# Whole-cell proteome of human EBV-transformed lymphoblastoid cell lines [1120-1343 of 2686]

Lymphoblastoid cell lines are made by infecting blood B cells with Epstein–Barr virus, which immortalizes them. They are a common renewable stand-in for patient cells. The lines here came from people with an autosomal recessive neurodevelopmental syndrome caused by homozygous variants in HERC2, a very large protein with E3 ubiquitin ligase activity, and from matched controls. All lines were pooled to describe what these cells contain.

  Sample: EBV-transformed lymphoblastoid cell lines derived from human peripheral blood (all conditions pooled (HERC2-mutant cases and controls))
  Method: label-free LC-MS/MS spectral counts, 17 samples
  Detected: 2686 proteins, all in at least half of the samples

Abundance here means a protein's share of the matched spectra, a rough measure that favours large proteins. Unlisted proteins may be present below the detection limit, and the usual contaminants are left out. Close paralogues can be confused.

rank,gene,name,share (ppm)
1120,TOMM40,Mitochondrial import receptor subunit TOM40 homolog,240
1121,PRPF6,Pre-mRNA-processing factor 6,240
1122,STX7,Syntaxin-7,240
1123,SEC13,Protein SEC13 homolog,240
1124,HMOX2,Heme oxygenase 2,240
1125,EPB41L2,Band 4.1-like protein 2,240
1126,TYMP,Thymidine phosphorylase,240
1127,PFDN5,Prefoldin subunit 5,240
1128,RPS15,Small ribosomal subunit protein uS19,240
1129,GET3,ATPase GET3,240
1130,RCN1,Reticulocalbin-1,240
1131,DDX50,ATP-dependent RNA helicase DDX50,240
1132,NSF,Vesicle-fusing ATPase,240
1133,FAM162A,Protein FAM162A,230
1134,BDH1,"D-beta-hydroxybutyrate dehydrogenase, mitochondrial",230
1135,PSMB7,Proteasome subunit beta type-7,230
1136,PEPD,Xaa-Pro dipeptidase,230
1137,EIF2B3,Translation initiation factor eIF2B subunit gamma,230
1138,RPS21,Small ribosomal subunit protein eS21,230
1139,IFIT3,Interferon-induced protein with tetratricopeptide repeats 3,230
1140,UTP3,Something about silencing protein 10,230
1141,DHRS7,Dehydrogenase/reductase SDR family member 7,230
1142,GPX1,Glutathione peroxidase 1,230
1143,PAFAH1B1,Platelet-activating factor acetylhydrolase IB subunit beta,230
1144,RAB14,Ras-related protein Rab-14,230
1145,DNPEP,Aspartyl aminopeptidase,230
1146,EIF2D,Eukaryotic translation initiation factor 2D,230
1147,NAA50,N-alpha-acetyltransferase 50,230
1148,DPY30,Protein dpy-30 homolog,230
1149,SEPTIN11,Septin-11,230
1150,RPL36A,Large ribosomal subunit protein eL42,230
1151,SMS,Spermine synthase,230
1152,GSDME,Gasdermin-E,230
1153,MBD2,Methyl-CpG-binding domain protein 2,230
1154,SERPINH1,Serpin H1,230
1155,PPP2CA,Serine/threonine-protein phosphatase 2A catalytic subunit alpha isoform,230
1156,PRPS1,Ribose-phosphate pyrophosphokinase 1,230
1157,TMED9,Transmembrane emp24 domain-containing protein 9,230
1158,SNRPD3,Small nuclear ribonucleoprotein Sm D3,230
1159,TRIP10,Cdc42-interacting protein 4,230
1160,SPCS2,Signal peptidase complex subunit 2,230
1161,UBE2L6,Ubiquitin/ISG15-conjugating enzyme E2 L6,230
1162,ABCD3,ATP-binding cassette sub-family D member 3,230
1163,ERH,Enhancer of rudimentary homolog,230
1164,MRPS35,Small ribosomal subunit protein mS35,230
1165,SEC62,Translocation protein SEC62,230
1166,DCTPP1,dCTP pyrophosphatase 1,220
1167,ACAP1,"Arf-GAP with coiled-coil, ANK repeat and PH domain-containing protein 1",220
1168,BAG2,BAG family molecular chaperone regulator 2,220
1169,LYAR,Cell growth-regulating nucleolar protein,220
1170,NT5C3A,Cytosolic 5'-nucleotidase 3A,220
1171,LRBA,Lipopolysaccharide-responsive and beige-like anchor protein,220
1172,RAE1,mRNA export factor RAE1,220
1173,FMNL1,Formin-like protein 1,220
1174,EIF5,Eukaryotic translation initiation factor 5,220
1175,SNW1,SNW domain-containing protein 1,220
1176,RDX,Radixin,220
1177,GMPPA,Mannose-1-phosphate guanylyltransferase regulatory subunit alpha,220
1178,STT3B,Dolichyl-diphosphooligosaccharide--protein glycosyltransferase subunit STT3B,220
1179,POR,NADPH--cytochrome P450 reductase,220
1180,FXR1,RNA-binding protein FXR1,220
1181,SDHB,"Succinate dehydrogenase [ubiquinone] iron-sulfur subunit, mitochondrial",220
1182,ENTPD1,Ectonucleoside triphosphate diphosphohydrolase 1,220
1183,COX4I1,"Cytochrome c oxidase subunit 4 isoform 1, mitochondrial",220
1184,STAU1,Double-stranded RNA-binding protein Staufen homolog 1,220
1185,PNO1,RNA-binding protein PNO1,220
1186,CNP,"2',3'-cyclic-nucleotide 3'-phosphodiesterase",220
1187,ACSL4,Long-chain-fatty-acid--CoA ligase 4,220
1188,RBM10,RNA-binding protein 10,220
1189,SLC25A12,"Electrogenic aspartate/glutamate antiporter SLC25A12, mitochondrial",220
1190,RABGAP1L,Rab GTPase-activating protein 1-like,220
1191,SLC25A11,Mitochondrial 2-oxoglutarate/malate carrier protein,220
1192,CUL3,Cullin-3,220
1193,MAT2B,Methionine adenosyltransferase 2 subunit beta,220
1194,TUBA4A,Tubulin alpha-4A chain,220
1195,SLC1A5,Neutral amino acid transporter B(0),220
1196,MEMO1,Protein MEMO1,220
1197,RPS23,Small ribosomal subunit protein uS12,220
1198,GLG1,Golgi apparatus protein 1,220
1199,CNPY3,Protein canopy homolog 3,220
1200,BAG6,Large proline-rich protein BAG6,220
1201,CUL1,Cullin-1,220
1202,STAT6,Signal transducer and activator of transcription 6,220
1203,ABRACL,Costars family protein ABRACL,220
1204,SNAP23,Synaptosomal-associated protein 23,220
1205,COPS2,COP9 signalosome complex subunit 2,220
1206,NDUFV1,"NADH dehydrogenase [ubiquinone] flavoprotein 1, mitochondrial",220
1207,ERLIN2,Erlin-2,220
1208,TFG,Protein TFG,220
1209,FAH,Fumarylacetoacetase,220
1210,PTBP3,Polypyrimidine tract-binding protein 3,220
1211,SUPT5H,Transcription elongation factor SPT5,220
1212,SCAMP3,Secretory carrier-associated membrane protein 3,210
1213,LAS1L,Ribosomal biogenesis protein LAS1L,210
1214,CDK5RAP3,CDK5 regulatory subunit-associated protein 3,210
1215,SF3A2,Splicing factor 3A subunit 2,210
1216,AGPAT5,1-acyl-sn-glycerol-3-phosphate acyltransferase epsilon,210
1217,ICAM3,Intercellular adhesion molecule 3,210
1218,ADD1,Alpha-adducin,210
1219,RRM2,Ribonucleoside-diphosphate reductase subunit M2,210
1220,FNTA,Protein farnesyltransferase/geranylgeranyltransferase type-1 subunit alpha,210
1221,MAGOHB,Protein mago nashi homolog 2,210
1222,USP39,Ubiquitin carboxyl-terminal hydrolase 39,210
1223,CHCHD3,MICOS complex subunit MIC19,210
1224,WDR18,WD repeat-containing protein 18,210
1225,IGF2BP3/IGF2BP1,Insulin-like growth factor 2 mRNA-binding protein 3,210
1226,ACAP2,"Arf-GAP with coiled-coil, ANK repeat and PH domain-containing protein 2",210
1227,CTBP1,C-terminal-binding protein 1,210
1228,TSN,Translin,210
1229,AASDHPPT,L-aminoadipate-semialdehyde dehydrogenase-phosphopantetheinyl transferase,210
1230,AP2A2,AP-2 complex subunit alpha-2,210
1231,GATD3,"Glutamine amidotransferase-like class 1 domain-containing protein 3, mitochondrial",210
1232,SRSF3,Serine/arginine-rich splicing factor 3,210
1233,SMARCE1,SWI/SNF-related matrix-associated actin-dependent regulator of chromatin subfamily E member 1,210
1234,CHLSN,Protein cholesin,210
1235,PABPN1,Polyadenylate-binding protein 2,210
1236,LUC7L3,Luc7-like protein 3,210
1237,TWF2,Twinfilin-2,210
1238,COPZ1,Coatomer subunit zeta-1,210
1239,ACSL3,Fatty acid CoA ligase Acsl3,210
1240,TNPO2,Transportin-2,210
1241,CRLF3,Cytokine receptor-like factor 3,210
1242,STXBP2,Syntaxin-binding protein 2,210
1243,MPST,3-mercaptopyruvate sulfurtransferase,210
1244,EMD,Emerin,210
1245,RPL37A,Large ribosomal subunit protein eL43,210
1246,ARPC4,Actin-related protein 2/3 complex subunit 4,210
1247,UQCRFS1,"Cytochrome b-c1 complex subunit Rieske, mitochondrial",210
1248,RPRD1B,Regulation of nuclear pre-mRNA domain-containing protein 1B,210
1249,RPL26L1,Ribosomal protein uL24-like,210
1250,PSMD8,26S proteasome non-ATPase regulatory subunit 8,210
1251,H2AC18,Histone H2A type 2-A,210
1252,MRE11,Double-strand break repair protein MRE11,210
1253,FAM114A2,Protein FAM114A2,210
1254,GEMIN5,Gem-associated protein 5,210
1255,HIBADH,"3-hydroxyisobutyrate dehydrogenase, mitochondrial",210
1256,RAB8B,Ras-related protein Rab-8B,210
1257,MTX1,Metaxin-1,210
1258,CHMP4A,Charged multivesicular body protein 4a,210
1259,MRPS27,Small ribosomal subunit protein mS27,210
1260,DOK3,Docking protein 3,210
1261,UBE2O,(E3-independent) E2 ubiquitin-conjugating enzyme,200
1262,PAIP1,Polyadenylate-binding protein-interacting protein 1,200
1263,GRK2,Beta-adrenergic receptor kinase 1,200
1264,TAF15,TATA-binding protein-associated factor 2N,200
1265,ATP5MG,"ATP synthase F(0) complex subunit g, mitochondrial",200
1266,TEX10,Testis-expressed protein 10,200
1267,ARHGAP45,Rho GTPase-activating protein 45,200
1268,NOC2L,Nucleolar complex protein 2 homolog,200
1269,ARL3,ADP-ribosylation factor-like protein 3,200
1270,DNPH1,5-hydroxymethyl-dUMP N-hydrolase,200
1271,AKR7A2,Aflatoxin B1 aldehyde reductase member 2,200
1272,ZNF326,DBIRD complex subunit ZNF326,200
1273,IRAG2,"Inositol 1,4,5-triphosphate receptor associated 2",200
1274,RBM17,Splicing factor 45,200
1275,PEF1,Peflin,200
1276,STT3A,Dolichyl-diphosphooligosaccharide--protein glycosyltransferase subunit STT3A,200
1277,ZC3H4,Zinc finger CCCH domain-containing protein 4,200
1278,BPNT1,"3'(2'),5'-bisphosphate nucleotidase 1",200
1279,NIPSNAP1,Protein NipSnap homolog 1,200
1280,SNRPE,Small nuclear ribonucleoprotein E,200
1281,CAT,Catalase,200
1282,SASH3,SAM and SH3 domain-containing protein 3,200
1283,RRP1,Ribosomal RNA processing protein 1 homolog A,200
1284,CNOT1,CCR4-NOT transcription complex subunit 1,200
1285,EBNA1BP2,Probable rRNA-processing protein EBP2,200
1286,NEK9,Serine/threonine-protein kinase Nek9,200
1287,LSM2,U6 snRNA-associated Sm-like protein LSm2,200
1288,GSS,Glutathione synthetase,200
1289,BCLAF1,Bcl-2-associated transcription factor 1,200
1290,ELOB,Elongin-B,200
1291,THEMIS2,Protein THEMIS2,200
1292,AATF,Protein AATF,200
1293,ISOC2,Isochorismatase domain-containing protein 2,200
1294,PRRC2C,Protein PRRC2C,200
1295,PCYT1A,Choline-phosphate cytidylyltransferase A,200
1296,GLRX3,Glutaredoxin-3,200
1297,RB1,Retinoblastoma-associated protein,200
1298,XRN2,5'-3' exoribonuclease 2,200
1299,PLS1,Plastin-1,200
1300,PACSIN2,Protein kinase C and casein kinase substrate in neurons protein 2,200
1301,IKZF3,Zinc finger protein Aiolos,200
1302,VPS4B,Vacuolar protein sorting-associated protein 4B,200
1303,SH3GL1,Endophilin-A2,200
1304,CYP51A1,Lanosterol 14-alpha demethylase,200
1305,RRP1B,Ribosomal RNA processing protein 1 homolog B,200
1306,SRP19,Signal recognition particle 19 kDa protein,200
1307,DBI,Acyl-CoA-binding protein,200
1308,NHERF1,Na(+)/H(+) exchange regulatory cofactor NHE-RF1,200
1309,SSR1,Translocon-associated protein subunit alpha,190
1310,TMX1,Thioredoxin-related transmembrane protein 1,190
1311,IFIT5,Interferon-induced protein with tetratricopeptide repeats 5,190
1312,NUP133,Nuclear pore complex protein Nup133,190
1313,USP9X,Ubiquitin carboxyl-terminal hydrolase 9X,190
1314,IST1,IST1 homolog,190
1315,MRPL49,Large ribosomal subunit protein mL49,190
1316,ISOC1,Isochorismatase domain-containing protein 1,190
1317,PSMD14,26S proteasome non-ATPase regulatory subunit 14,190
1318,GSTK1,Glutathione S-transferase kappa 1,190
1319,RBM4,RNA-binding protein 4,190
1320,COPS3,COP9 signalosome complex subunit 3,190
1321,AFG3L2,Mitochondrial inner membrane m-AAA protease component AFG3L2,190
1322,TGOLN2,Trans-Golgi network integral membrane protein 2,190
1323,CKAP4,Cytoskeleton-associated protein 4,190
1324,RALA,Ras-related protein Ral-A,190
1325,HLA-DQB1,"HLA class II histocompatibility antigen, DQ beta 1 chain",190
1326,SQSTM1,Sequestosome-1,190
1327,PALM2AKAP2,PALM2-AKAP2 fusion protein,190
1328,PFDN6,Prefoldin subunit 6,190
1329,DAP3,Small ribosomal subunit protein mS29,190
1330,CPSF1,Cleavage and polyadenylation specificity factor subunit 1,190
1331,WDR3,WD repeat-containing protein 3,190
1332,HM13,Signal peptide peptidase,190
1333,CSTF2,Cleavage stimulation factor subunit 2,190
1334,UBE2V2,Ubiquitin-conjugating enzyme E2 variant 2,190
1335,CHMP5,Charged multivesicular body protein 5,190
1336,PTPA,Serine/threonine-protein phosphatase 2A activator,190
1337,PSAP,Prosaposin,190
1338,DAZAP1,DAZ-associated protein 1,190
1339,MCCC1,"Methylcrotonoyl-CoA carboxylase subunit alpha, mitochondrial",190
1340,HSBP1,Heat shock factor-binding protein 1,190
1341,IFI35,Interferon-induced 35 kDa protein,190
1342,WNK1,Serine/threonine-protein kinase WNK1,190
1343,THOC3,THO complex subunit 3,190